Homo sapiens LYNX1, Ly-6/neurotoxin-like protein 1

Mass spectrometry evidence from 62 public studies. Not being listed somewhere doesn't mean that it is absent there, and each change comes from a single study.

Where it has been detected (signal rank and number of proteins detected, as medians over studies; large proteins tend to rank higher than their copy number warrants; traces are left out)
• brainstem — no. 360 of 4000 (1 study)
• perirhinal cortex — no. 460 of 4900 (1 study)
• olfactory bulb — no. 380 of 3300 (1 study)
• cerebrospinal fluid — no. 260 of 890 (20 studies, middle half 160 to 320)
• entorhinal cortex — no. 630 of 4800 (1 study)
• urine — no. 300 of 1100 (5 studies, 57 to 360)
• CA1 region of hippocampus — no. 750 of 5300 (1 study)
• motor cortex — no. 590 of 3000 (1 study)
• aqueous humor — no. 450 of 1300 (2 studies, 440 to 460)
• cerebral cortex — no. 960 of 5500 (4 studies, 290 to 2300)
• hippocampus — no. 860 of 4200 (3 studies, 780 to 1400)
• frontal cortex — no. 1000 of 4200 (2 studies, 850 to 1200)
• thoracic aorta — no. 1500 of 6800 (1 study)
• nasal secretions — no. 730 of 1400 (1 study)
• white matter — no. 1100 of 3100 (4 studies, 430 to 3600)
• cerebellum — no. 1200 of 3700 (2 studies, 340 to 2200)
• heart — no. 1500 of 4200 (1 study)
• high-grade glioma — no. 1700 of 4600 (1 study)
• sensorimotor cortex — no. 1500 of 3200 (1 study)
• interventricular septum — no. 2000 of 5400 (1 study)
• middle temporal gyrus — no. 1700 of 3200 (1 study)
• blastocyst — no. 3100 of 5800 (1 study)
• prefrontal cortex — no. 3900 of 8500 (1 study)
• iPSC-derived dopaminergic neurons — no. 5700 of 8800 (1 study)
• LNCaP cells — no. 6100 of 8800 (1 study)
• MDA-MB-468 cells — no. 6800 of 11000 (1 study)

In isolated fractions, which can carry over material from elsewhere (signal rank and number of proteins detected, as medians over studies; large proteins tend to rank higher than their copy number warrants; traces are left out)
• cerebrospinal fluid, bead-enriched fraction — no. 160 of 1500 (1 study)
• brain white matter, myelin — no. 740 of 4600 (1 study)
• angular gyrus, sarkosyl-insoluble fraction — no. 1900 of 7500 (1 study)

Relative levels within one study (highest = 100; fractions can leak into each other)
• MDA-MB-157 cells 100, HCC1143 cells 65, BT-20 cells 35, T47D cells 31, down to MCF7 cells 13

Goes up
• RMC-7977 (168 h) vs DMSO, in human PANC-1 pancreatic cancer cells: 2-fold (n=3)
• CKD stage 5 vs CKD stage 1, in urine of adult people: 5.2-fold (n=9)

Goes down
• development group (neonates and infants) vs children and adults, in brain microvessels isolated from post-mortem human cortex: 5.1-fold (n=10)
• subarachnoid hemorrhage vs control, in cerebrospinal fluid from human patients: 2.8-fold (n=4)
• iPSC 201B7 vs parental dermal fibroblasts, in human induced pluripotent stem cells 201B7 vs human dermal fibroblasts HDF1388 in culture: quantified only in Fibroblasts (n=3)
• compound T (48 h) vs DMSO, in human LNCaP cells: 1.6-fold (n=3)
• rosiglitazone vs DMSO (4 days), in in vitro differentiated human SGBS adipocytes: 2.5-fold (n=4)
• rosiglitazone vs DMSO (8 days), in in vitro differentiated human SGBS adipocytes: 3.2-fold (n=3)
• 10 µM TBBPA vs DMSO (8 days), in in vitro differentiated human SGBS adipocytes: 2.7-fold (n=4)
• 10 µM TBBPS vs DMSO (8 days), in in vitro differentiated human SGBS adipocytes: 2.5-fold (n=4); this study has 2 more such comparisons
• MS chronic inactive lesion vs control white matter, in laser-microdissected formalin-fixed post-mortem human brain tissue: quantified only in control white matter (n=3)

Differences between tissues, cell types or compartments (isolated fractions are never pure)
• density fraction 4 (endo-lysosomal-enriched EVs) vs fraction 1 (plasma membrane-enriched EVs), in extracellular vesicles isolated by density gradient from postmortem brain tissue of individuals with Alzheimer's disease: 2.7-fold lower (n=8)
• density fraction 8 vs fraction 1, in extracellular vesicles isolated by density gradient from postmortem brain tissue of individuals with Alzheimer's disease: 3.8-fold lower (n=5)
• isolated cerebral vessels vs bulk cortical tissue, in cortical brain tissue of healthy adult humans: 6.2-fold lower (n=4)
• purified myelin vs white matter homogenate, in Homo sapiens white matter: 3.3-fold higher (n=2)